Title: Blood plasma proteome of wild-type mice (1 to 164 of 328)

Blood plasma was taken from wild-type mice that serve as controls for a comparison with Stabilin-1, Stabilin-2 and double knockout animals. The Stabilins are scavenger receptors on liver sinusoidal endothelial cells that remove circulating molecules from the blood.

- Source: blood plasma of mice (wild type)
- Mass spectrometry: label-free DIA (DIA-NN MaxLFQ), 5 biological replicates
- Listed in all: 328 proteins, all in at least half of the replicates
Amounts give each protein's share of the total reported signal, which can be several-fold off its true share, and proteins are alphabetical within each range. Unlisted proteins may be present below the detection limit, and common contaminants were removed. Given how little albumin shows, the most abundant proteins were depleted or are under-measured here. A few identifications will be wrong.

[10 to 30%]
- Albumin (Alb) [P07724]

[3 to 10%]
- Apolipoprotein A-I (Apoa1) [Q00623]
- Fibrinogen alpha chain (Fga) [E9PV24]
- Hemopexin (Hpx) [Q91X72]
- Pregnancy zone protein (Pzp) [Q61838]
- Alpha-1-antitrypsin 1-1 (Serpina1a/Serpina1c) [P07758]
- Alpha-1-antitrypsin 1-5 (Serpina1e) [Q00898]
- Serotransferrin (Tf) [Q921I1]

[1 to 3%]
- Alpha-2-HS-glycoprotein (Ahsg) [P29699]
- Complement C3 (C3) [P01027]
- Fibrinogen beta chain (Fgb) [Q8K0E8]
- Vitamin D-binding protein (Gc) [P21614]
- Gelsolin (Gsn) [P13020]
- Immunoglobulin heavy constant gamma 2B (Ighg2b) [P01867]
- Immunoglobulin heavy constant mu (Ighm) [P01872]
- Murinoglobulin-1 (Mug1) [P28665]
- Alpha-1-antitrypsin 1-2 (Serpina1b) [P22599]
- Alpha-1-antitrypsin 1-4 (Serpina1d) [Q00897]
- Antithrombin-III (Serpinc1) [P32261]
- Transthyretin (Ttr) [P07309]

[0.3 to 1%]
- Apolipoprotein A-II (Apoa2) [P09813]
- Apolipoprotein C-I (Apoc1) [P34928]
- Apolipoprotein E (Apoe) [P08226]
- Beta-2-glycoprotein 1 (Apoh) [Q01339]
- Complement component C8 alpha chain (C8a) [Q8K182]
- Carboxylesterase 1C (Ces1c) [P23953]
- Complement factor B (Cfb) [P04186]
- Complement factor D (Cfd) [P03953]
- Complement factor H (Cfh) [P06909]
- Clusterin (Clu) [Q06890]
- Ceruloplasmin (Cp) [Q61147]
- Prothrombin (F2) [P19221]
- Fetuin-B (Fetub) [Q9QXC1]
- Fibrinogen gamma chain (Fgg) [Q8VCM7]
- H-2 class I histocompatibility antigen, Q10 alpha chain (H2-Q10) [P01898]
- Haptoglobin (Hp) [Q61646]
- Histidine-rich glycoprotein (Hrg) [Q9ESB3]
- Ig gamma-1 chain C region secreted form (Ighg1) [P01868]
- Inter alpha-trypsin inhibitor, heavy chain 4 (Itih4) [A6X935]
- Kininogen-1 (Kng1) [O08677]
- Alpha-1-acid glycoprotein 1 (Orm1) [Q60590]
- Ig gamma-3 chain C region (P03987)
- Ig heavy chain V region AC38 205.12 (P06330)
- Plasminogen (Plg) [P20918]
- Retinol-binding protein 4 (Rbp4) [Q00724]
- Serine protease inhibitor A3K (Serpina3k) [P07759]
- Alpha-2-antiplasmin (Serpinf2) [Q61247]

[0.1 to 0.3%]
- Afamin (Afm) [O89020]
- Protein AMBP (Ambp) [Q07456]
- Apolipoprotein A-IV (Apoa4) [P06728]
- Apolipoprotein B-100 (Apob) [E9Q414]
- Apolipoprotein C-III (Apoc3) [P33622]
- Apolipoprotein M (Apom) [Q9Z1R3]
- Zinc-alpha-2-glycoprotein (Azgp1) [Q64726]
- Complement C4-B (C4b) [P01029]
- C4b-binding protein (C4bpa) [P08607]
- Complement C5 (C5) [P06684]
- Complement component C8 beta chain (C8b) [Q8BH35]
- Complement component C8 gamma chain (C8g) [Q8VCG4]
- Complement component C9 (C9) [P06683]
- CD5 antigen-like (Cd5l) [Q9QWK4]
- Complement factor I (Cfi) [Q61129]
- Carboxypeptidase N catalytic chain (Cpn1) [Q9JJN5]
- Carboxypeptidase N subunit 2 (Cpn2) [Q9DBB9]
- Epidermal growth factor receptor (Egfr) [Q01279]
- Coagulation factor X (F10) [O88947]
- Fibronectin (Fn1) [P11276]
- Phosphatidylinositol-glycan-specific phospholipase D (Gpld1) [O70362]
- Immunoglobulin kappa constant (Igkc) [P01837]
- Immunoglobulin kappa chain variable 6-17 (Igkv6-17) [P01633]
- Interleukin-1 receptor accessory protein (Il1rap) [Q61730]
- Inhibitor of carbonic anhydrase (Inhca) [Q9DBD0]
- Inter-alpha-trypsin inhibitor heavy chain H1 (Itih1) [Q61702]
- Inter-alpha-trypsin inhibitor heavy chain H2 (Itih2) [Q61703]
- Immunoglobulin J chain (Jchain) [P01592]
- Plasma kallikrein (Klkb1) [P26262]
- Leukemia inhibitory factor receptor (Lifr) [P42703]
- Mannose-binding protein A (Mbl1) [P39039]
- Ig lambda-1 chain V region (P01723)
- Serum amyloid A-4 protein (Saa4) [P31532]
- Protein Z-dependent protease inhibitor (Serpina10) [Q8R121]
- Corticosteroid-binding globulin (Serpina6) [Q06770]
- Alpha-N-acetylgalactosaminide alpha-2,6-sialyltransferase 1 (St6galnac1) [Q9QZ39]
- Vitronectin (Vtn) [P29788]

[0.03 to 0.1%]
- Actin, cytoplasmic 1 (Actb/Acta2/Actg1/…) [P60710]
- Adiponectin (Adipoq) [Q60994]
- Angiotensinogen (Agt) [P11859]
- Apolipoprotein C-IV (Apoc4) [Q61268]
- Beta-2-microglobulin (B2m) [P01887]
- Complement C1q subcomponent subunit C (C1qc) [Q02105]
- Complement C1r-A subcomponent (C1ra) [Q8CG16]
- Complement C1s-1 subcomponent (C1s1) [Q8CG14]
- Complement C2 (C2) [P21180]
- Properdin (Cfp) [P11680]
- Carboxypeptidase B2 (Cpb2) [Q9JHH6]
- Extracellular matrix protein 1 (Ecm1) [Q61508]
- Coagulation factor XII (F12) [Q80YC5]
- Coagulation factor XIII A chain (F13a1) [Q8BH61]
- Coagulation factor XIII B chain (F13b) [Q07968]
- Fibulin-1 (Fbln1) [Q08879]
- Ficolin-1 (Fcn1) [O70165]
- Glutathione peroxidase 3 (Gpx3) [P46412]
- Hemoglobin subunit alpha (Hba) [P01942]
- Hemoglobin subunit beta-1 (Hbb-b1) [P02088]
- Hepatocyte growth factor activator serine protease (Hgfac) [Q9R098]
- Immunoglobulin kappa chain variable 12-41 (Igkv12-41) [P01635]
- Immunoglobulin kappa variable 5-48 (Igkv5-48) [P01642]
- Inter-alpha-trypsin inhibitor heavy chain H3 (Itih3) [Q61704]
- Phosphatidylcholine-sterol acyltransferase (Lcat) [P16301]
- Lumican (Lum) [P51885]
- Mannan-binding lectin serine protease 2 (Masp2) [Q91WP0]
- Mannose-binding protein C (Mbl2) [P41317]
- Major urinary protein 1 (Mup1) [P11588]
- Major urinary protein 20 (Mup20) [Q5FW60]
- Ig kappa chain V-III region PC 3741/TEPC 111 (P01660)
- Ig kappa chain V-III region PC 2154 (P01674)
- Ig heavy chain V region MOPC 47A (P01786)
- Ig heavy chain V region 441 (P01806)
- Ig lambda-1 chain C region (P01843)
- Ig alpha chain C region (P01878)
- Ig heavy chain V region 6.96 (P18528)
- Platelet factor 4 (Pf4) [Q9Z126]
- N-acetylmuramoyl-L-alanine amidase (Pglyrp2) [Q8VCS0]
- Phospholipid transfer protein (Pltp) [P55065]
- Sulfhydryl oxidase 1 (Qsox1) [Q8BND5]
- Selenoprotein P (Selenop) [P70274]
- Serine protease inhibitor A3M (Serpina3m) [Q03734]
- Serine protease inhibitor A3N (Serpina3n) [Q91WP6]
- Heparin cofactor 2 (Serpind1) [P49182]
- Pigment epithelium-derived factor (Serpinf1) [P97298]
- Plasma protease C1 inhibitor (Serping1) [P97290]

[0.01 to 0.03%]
- Alpha-2-macroglobulin-P (A2m) [Q6GQT1]
- Angiotensin-converting enzyme (Ace) [P09470]
- Beta-actin-like protein 2 (Actbl2) [Q8BFZ3]
- Apolipoprotein D (Apod) [P51910]
- Complement C1q subcomponent subunit B (C1qb) [P14106]
- Carbonic anhydrase 2 (Ca2) [P00920]
- Carboxypeptidase Q (Cpq) [Q9WVJ3]
- C-reactive protein (Crp) [P14847]
- Macrophage colony-stimulating factor 1 receptor (Csf1r) [P09581]
- Cathepsin B (Ctsb) [P10605]
- EGF-containing fibulin-like extracellular matrix protein 1 (Efemp1) [Q8BPB5]
- Coagulation factor V (F5) [O88783]
- Platelet glycoprotein Ib alpha chain (Gp1ba) [O35930]
- Factor VII-activating protease (Habp2) [Q8K0D2]
- Insulin-like growth factor-binding protein complex acid labile subunit (Igfals) [P70389]
- Immunoglobulin heavy variable 1-84 (Ighv1-84) [P06327]
- Lipopolysaccharide-binding protein (Lbp) [Q61805]
- Mannan-binding lectin serine protease 1 (Masp1) [P98064]
- Murinoglobulin-2 (Mug2) [P28666]
- Major urinary protein 3 (Mup3) [P04939]
- Ig kappa chain V-II region 7S34.1 (P01630)
- Ig kappa chain V-V region MOPC 149 (P01636)
- Ig heavy chain V regions TEPC 15/S107/HPCM1/HPCM2/HPCM3 (P01787)
- Pyruvate kinase PKM (Pkm) [P52480]
- Platelet-activating factor acetylhydrolase (Pla2g7) [Q60963]
- Serum paraoxonase/arylesterase 1 (Pon1) [P52430]
- Vitamin K-dependent protein C (Proc) [P33587]
- Vitamin K-dependent protein Z (Proz) [Q9CQW3]
- Serum amyloid A-1 protein (Saa1) [P05366]
- Thyroxine-binding globulin (Serpina7) [P61939]
- Secreted phosphoprotein 24 (Spp2) [Q8K1I3]
- Transcobalamin-2 (Tcn2) [O88968]
- Transferrin receptor protein 1 (Tfrc) [Q62351]

The most abundant proteins are the classic liver-secreted plasma proteins: albumin, pregnancy zone protein, transferrin, apolipoprotein A-I, hemopexin and several alpha-1-antitrypsin paralogues. Apolipoprotein E is readily detected in these mice.